hemZ Oxygen-independent coproporphyrinogen-III oxidase-like protein HemZ, Bacillus subtilis [Q796V8]

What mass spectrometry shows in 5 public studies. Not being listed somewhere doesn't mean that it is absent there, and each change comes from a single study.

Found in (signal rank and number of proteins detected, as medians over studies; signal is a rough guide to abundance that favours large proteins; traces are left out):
- cultured cells [#860 of 1700 (4 studies, 730 to 1100)]
- pellicle biofilm [#1200 of 2500 (1 study)]

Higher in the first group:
- ymcA deletion vs wild type, late exponential phase — Bacillus subtilis 168 cells grown in LB — 1.6-fold (n=4)

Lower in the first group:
- 3% ethanol (60 min) vs untreated — Bacillus subtilis PY79 wild-type cells — 1.8-fold (n=3)
- 3% ethanol (60 min) vs untreated, in stressosome deletion strain — Bacillus subtilis PY79 cells with clean deletion of rsbRA-rsbS and all other stressosome components — 2-fold (n=3)
- 3% ethanol (60 min) vs untreated, in rsbRA/rsbS stop-codon strain — Bacillus subtilis PY79 cells with stop codons in rsbRA and rsbS and deletion of other stressosome components — 1.9-fold (n=3)
- transition phase vs late exponential phase, ymcA deletion — Bacillus subtilis 168 cells grown in LB — 1.5-fold (n=4)
- 20 h vs 8 h of biofilm growth — pellicle biofilm of Bacillus subtilis NCIB 3610 — 2.2-fold (n=3)
- 32 h vs 8 h of biofilm growth — pellicle biofilm of Bacillus subtilis NCIB 3610 — 3-fold (n=3)